Knop1 Lysine-rich nucleolar protein 1, Mus musculus

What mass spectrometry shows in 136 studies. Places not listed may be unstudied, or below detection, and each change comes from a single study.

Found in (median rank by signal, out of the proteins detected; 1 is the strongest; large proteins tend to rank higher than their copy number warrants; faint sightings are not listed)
• E0771 cells [no. 820 of 6000 (1 study)]
• pluripotent stem cells [no. 1600 of 7000 (1 study)]
• posterior presomitic mesoderm [no. 1800 of 7400 (1 study)]
• anterior presomitic mesoderm [no. 1900 of 7500 (1 study)]
• somites [no. 2000 of 7500 (1 study)]
• IMG microglial cells [no. 2100 of 7700 (2 studies, 1800 to 2300)]
• hepatoma cells [no. 2300 of 8600 (1 study)]
• embryonic stem cells [no. 1800 of 5000 (22 studies, middle half 1400 to 2300)]
• NIH-3T3 cells [no. 2200 of 6800 (3 studies, 1300 to 3100)]
• head [no. 2000 of 5800 (1 study)]
• kidney medullary cells [no. 1800 of 4200 (1 study)]
• B16-F10 cells [no. 2400 of 7400 (1 study)]
• embryo head [no. 2500 of 7400 (1 study)]
• activated CD4+ T cells [no. 2000 of 4600 (2 studies, 1900 to 2100)]
• immortalized bone marrow-derived macrophages [no. 2200 of 5400 (2 studies, 1600 to 2700)]
• B cells [no. 2700 of 7500 (1 study)]
• blood progenitor cells [no. 2900 of 8300 (1 study)]
• embryo [no. 2400 of 5700 (1 study)]
• BMA3.1A7 cells [no. 2400 of 5500 (1 study)]
• primary myoblasts [no. 2300 of 5000 (2 studies, 1600 to 3000)]
• CGR8 cells [no. 2500 of 6000 (1 study)]
• naive CD4+ T cells [no. 1900 of 3100 (1 study)]
• small cell lung cancer cells [no. 2600 of 5700 (1 study)]
• CD8+ T cells [no. 2900 of 6800 (8 studies, middle half 2800 to 3700)]
• Th2 cells [no. 3000 of 7200 (2 studies, 2400 to 3600)]
• LM3 cells [no. 2800 of 5800 (1 study)]
• blastocyst [no. 2700 of 5200 (2 studies, 2000 to 3300)]
• spermatogonia [no. 3200 of 7300 (1 study)]
• BV-2 cells [no. 3000 of 6200 (3 studies, 200 to 3100)]
• mIMCD-3 cells [no. 2800 of 5100 (2 studies, 2300 to 3200)]
• pancreatic cancer cells [no. 3300 of 7100 (1 study)]
• gastruloids [no. 2900 of 5000 (1 study)]
• activated splenocytes [no. 2900 of 5000 (1 study)]
• MIN6 cells [no. 3800 of 8300 (1 study)]
• LLC cells [no. 3100 of 5500 (1 study)]
• colon epithelium (Mus musculus with Citrobacter rodentium) [no. 3300 of 6300 (1 study)]
• Ba/F3 cells [no. 3200 of 5700 (1 study)]
• embryonic fibroblasts [no. 3500 of 6500 (12 studies, middle half 2900 to 3900)]
• Th17 cells [no. 3400 of 6000 (1 study)]
• J774A.1 cells [no. 3400 of 5900 (1 study)]
• lung adenocarcinoma cells [no. 3300 of 5500 (1 study)]
• bone marrow inflammatory monocytes [no. 3600 of 6700 (1 study)]
• Hepa 1-6 cells [no. 3500 of 6100 (2 studies, 3000 to 4000)]
• immortalized macrophages [no. 3200 of 4900 (1 study)]
• retinal progenitor cells [no. 3100 of 4700 (1 study)]
• lymph node T cells [no. 3900 of 7000 (1 study)]
• RAW264.7 cells [no. 3800 of 6200 (1 study)]
• Neuro-2a cells [no. 4100 of 7200 (2 studies, 3800 to 4500)]
• ML-1 cells [no. 4100 of 7000 (1 study)]
• spinal cord stem cell cultures [no. 4300 of 7700 (1 study)]
• MH22a cells [no. 3900 of 6300 (1 study)]
• cortical neurons [no. 4600 of 8600 (1 study)]
• T cells [no. 4300 of 7400 (1 study)]
• round spermatids [no. 4200 of 7000 (1 study)]
• spermatocytes [no. 4300 of 7000 (1 study)]
• tenocytes [no. 4100 of 6200 (1 study)]
• liver [no. 4300 of 6900 (6 studies, 2600 to 6400)]
• N9 microglia [no. 4100 of 6300 (1 study)]
• cytotoxic T cells [no. 4300 of 6600 (1 study)]
• hematopoietic progenitor cells [no. 4500 of 6600 (1 study)]
• muscle stem cells [no. 4600 of 6900 (1 study)]
• colon epithelial cells [no. 5000 of 7700 (1 study)]
• ovary [no. 5200 of 7900 (1 study)]
• CD4+ T cells [no. 5100 of 7500 (2 studies, 4900 to 5300)]
• fibroblasts [no. 5400 of 7900 (1 study)]
• kidney [no. 7000 of 11000 (1 study)]
• brain [no. 7200 of 11000 (1 study)]

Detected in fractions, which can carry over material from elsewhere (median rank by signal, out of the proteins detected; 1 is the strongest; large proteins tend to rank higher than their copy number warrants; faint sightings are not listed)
• pluripotent stem cells, chromatin [no. 540 of 5600 (1 study)]
• embryonic stem cells, chromatin [no. 560 of 3400 (6 studies, 290 to 600)]
• embryonic stem cells, nucleus [no. 790 of 4900 (2 studies, 690 to 900)]
• embryonic stem cells, mitotic chromosomes [no. 700 of 3100 (1 study)]
• neocortex, polysomes [no. 580 of 2000 (1 study)]
• epiblast stem cells, chromatin [no. 930 of 4000 (1 study)]
• embryonic stem cells, nuclear extract [no. 910 of 3800 (1 study)]
• early differentiated embryonic stem cells, chromatin [no. 1100 of 4200 (1 study)]

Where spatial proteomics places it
• nucleus, non-chromatin [E14TG2a cells]

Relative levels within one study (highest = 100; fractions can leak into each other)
• BV-2 cells 100, microglia 8

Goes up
• primary B cells from mouse lymph nodes, activated in culture | LPS + IL-4 stimulation vs naive | quantified only in LPS + IL-4 (n=3)
• primary B cells from mouse lymph nodes | activated vs naive | quantified only in Activated control (n=3)
• CD19+ B cells sorted from lymph nodes of adult C57BL/6 mice | LPS and IL-4 (24 h) vs naive | 4.5-fold (n=3)
• B cells purified from lymph nodes of adult C57BL/6 mice | anti-CD40 + IL-4 (40 h) vs naive | 5.6-fold (n=3)
• B cells purified from lymph nodes of adult C57BL/6 mice | anti-IgM (40 h) vs naive | 4.9-fold (n=3)
• B cells purified from lymph nodes of adult C57BL/6 mice | anti-IgM + anti-CD40 (40 h) vs naive | 6.4-fold (n=3)
• B cells purified from lymph nodes of adult C57BL/6 mice | anti-IgM + anti-CD40 + IL-4 (40 h) vs naive | 7-fold (n=3)
• B cells purified from lymph nodes of adult C57BL/6 mice | anti-IgM + IL-4 (40 h) vs naive | 6.3-fold (n=3)
• primary CD4+ T cells from mice transduced with an empty vector | CD3/CD28 activation for 24 h vs non-stimulated, empty vector | 1.8-fold (n=4)
• primary CD4+ T cells from mice transduced with an empty vector | CD3/CD28 activation for 48 h vs non-stimulated, empty vector | 1.9-fold (n=4)
• CD8+ T cells from wild-type mice | CD3/CD28 stimulation for 48 h vs not stimulated, Foxk1 knockout | 3.9-fold (n=4)
• EpCAM+ colonic epithelial cells sorted from distal colon of C57BL/6 mice | wild-type C. rodentium-attached cells (6 dpi) vs uninfected | 1.5-fold (n=3)
• EpCAM+ colonic epithelial cells sorted from distal colon of C57BL/6 mice | CRM12 C. rodentium-attached cells (6 dpi) vs uninfected | 1.5-fold (n=3)
• mouse embryonic fibroblasts and early iPSC colonies during reprogramming with Yamanaka factors | CYLD-deficient vs wild-type, day 4 of reprogramming | 2.4-fold (n=3)
• immortalized bone-marrow-derived macrophages from mice | extracellular lipid IVa vs extracellular Kdo2-lipid A (1 ng/mL, 24 h) | 3.1-fold (n=3)
• intestinal epithelial cells isolated from the colon of mice | wild-type Citrobacter rodentium infection vs uninfected | 2.6-fold (n=2)
• livers of adult female mice after 24 h fasting | hepatocyte Tsc1 knockout with RagA GTP vs wild type | 1.4-fold (n=4)
• mouse MBEC4 brain microvascular endothelial cells | low arginine vs normal arginine medium, both with DMSO | 1.9-fold (n=3)
• mouse MBEC4 brain microvascular endothelial cells | low arginine vs normal arginine medium, both with GCN2iB | 1.7-fold (n=3)
• sorted male germ cells from mouse testis | round spermatids vs late diplotene spermatocytes | 1.8-fold (n=3)

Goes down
• primary B cells from mouse lymph nodes, activated in culture | rapamycin vs no rapamycin, both with anti-IgM + anti-CD40 + IL-4 | 2.3-fold (n=3)
• primary B cells from mouse lymph nodes | MYCi361 vs untreated, both activated | 1.8-fold (n=3)
• mouse Ba/F3 cells expressing FLT3-ITD with the insertion in the tyrosine kinase domain | quizartinib (24 h) vs untreated | 1.9-fold (n=4)
• subcellular fractions of mouse Ba/F3 cells expressing FLT3-ITD in the juxtamembrane domain | midostaurin (100 nM, 24 h) vs untreated | 2.8-fold (n=4)
• CD8 T cells sorted from lymph nodes of P14 TCR-transgenic mice after in vitro peptide stimulation | PD184352 (2 uM) vs no inhibitor, both GP33-stimulated for 24 h | 1.7-fold (n=3)
• EpCAM+ colonic epithelial cells sorted from distal colon of C57BL/6 mice | C. rodentium-attached vs non-attached cells, wild-type infection at 6 dpi | 1.7-fold (n=3)
• EpCAM+ colonic epithelial cells sorted from distal colon of C57BL/6 mice | C. rodentium-attached vs non-attached cells, CRM12 infection at 6 dpi | 1.4-fold (n=3)
• chromatin purified by SPACE from 46C mouse embryonic stem cells | 2i + LIF medium vs serum + LIF medium | 1.6-fold (n=2)
• mouse EPP2 pancreatic cancer cells with doxycycline-induced Cas9 | Ctu1 knockout vs control, both with 50 nM rapamycin | 1.8-fold (n=5)
• mouse EPP2 pancreatic cancer cells with doxycycline-induced Cas9 | Elp3 knockout vs control, both with 50 nM rapamycin | 1.6-fold (n=5)
• mouse EPP2 pancreatic cancer cells with doxycycline-induced Cas9 | 50 nM rapamycin (40 h) vs DMSO in Ctu1 knockout cells | 1.9-fold (n=5)
• mouse EPP2 pancreatic cancer cells with doxycycline-induced Cas9 | 50 nM rapamycin (40 h) vs DMSO in Elp3 knockout cells | 1.7-fold (n=5)
• mouse embryonic stem cell-derived gastruloids | 48 h vs 0 h | 2.5-fold (n=3)
• mouse embryonic stem cell-derived gastruloids | 120 h vs 0 h | 1.5-fold (n=3)
• immortalized bone-marrow-derived macrophages from mice | extracellular Kdo2-lipid A (1 ng/mL, 24 h) vs untreated | 2.8-fold (n=3)
• mini-gut organoids grown from mouse Lgr5+ intestinal stem cells in Matrigel | differentiated enterocyte-like state (Wnt inhibition with IWP-2) vs crypt-like state (Wnt stimulation with CHIR99021) | 2.8-fold (n=3)
• mini-gut organoids grown in Matrigel from mouse Lgr5+ intestinal stem cells | differentiated (Wnt inhibition, IWP-2) vs crypt-like (Wnt stimulation, CHIR99021) | 2.8-fold (n=3)
• kidney of C57BL/6J mice | 4 weeks vs 1 week of age | 2.6-fold (n=10)
• quiescent primary lung fibroblasts from mice, grown to confluence in culture | 450 mOsm/l medium vs 350 mOsm/l control, both at 37 °C | 1.4-fold (n=2)
• sorted male germ cells from mouse testis | zygotene vs leptotene spermatocytes | 2.7-fold (n=3)
• spleen of C57BL/6J mice | 4 weeks vs 1 week of age | 1.6-fold (n=10)
• spleen of C57BL/6J mice | 8 weeks vs 4 weeks of age | 1.6-fold (n=10)

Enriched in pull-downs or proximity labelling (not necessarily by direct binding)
• affinity pull-downs from cultured mouse cells | FUS pull-down vs control pull-down | 2.9-fold (n=4)
• streptavidin pull-downs of BirA*-fusion proximity labeling in mouse embryonic fibroblasts (MEFs) | BirA*-Roquin-1 pull-down vs BirA* alone | 4.3-fold (n=4)
• EU-RNA click-chemistry pull-downs from mouse embryonic stem cells | EU-labelled vs no-EU control, 0 h of NANOG degradation | quantified only in EU 0 h (n=3)
• streptavidin pull-downs of biotinylated proteins from S-phase synchronized mouse NIH3T3 cells | MCM2-TurboID pull-down vs control | quantified only in MCM2 (n=2)
• streptavidin pull-downs of biotinylated proteins from S-phase synchronized mouse NIH3T3 cells | POLE3-TurboID pull-down vs control | quantified only in POLE3 (n=2)
• streptavidin pull-downs of biotinylated proteins from S-phase synchronized mouse NIH3T3 cells | POLE4-TurboID pull-down vs control | quantified only in POLE4 (n=2)
• streptavidin pull-downs with biotinylated RNA oligonucleotides from lysate of mouse NSC-34 cells | Biotin-pd7SK pull-down vs scrambled Biotin-scr control | 11-fold (n=3)

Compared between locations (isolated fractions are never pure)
• mouse neural stem cells | nucleus vs cytosol | 1.6-fold higher (n=4)

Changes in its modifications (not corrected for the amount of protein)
• S312 phosphorylation (Q9Z2Q2): mouse Ba/F3 pro-B cells expressing JAK2 | JAK2 V617F vs wild-type JAK2, both untreated | 1.6-fold higher (n=4)
• S312 phosphorylation (Q9Z2Q2): quiescent primary lung fibroblasts from mice, grown to confluence in culture | 450 mOsm/l medium vs 350 mOsm/l control, both at 37 °C | 1.4-fold lower (n=2)
• S312 phosphorylation (Q9Z2Q2): mouse NIH3T3 cell clones stably expressing human Erk1 | day 3 vs day 1 after plating, Erk1 R84H | 1.8-fold higher (n=3)
• S57 phosphorylation (Q9Z2Q2): mouse 3T3-L1 adipocytes differentiated in culture | insulin (100 nM, 10 min) vs no insulin, in control cells | 2.4-fold lower (n=6)
• S57 phosphorylation (Q9Z2Q2): liver of mice | long-acting glucagon analogue vs vehicle, chow diet | 2.4-fold higher (n=4)
• T314 phosphorylation (Q9Z2Q2): mouse Ba/F3 pro-B cells expressing JAK2 | JAK2 V617F vs wild-type JAK2, both untreated | 1.5-fold higher (n=4)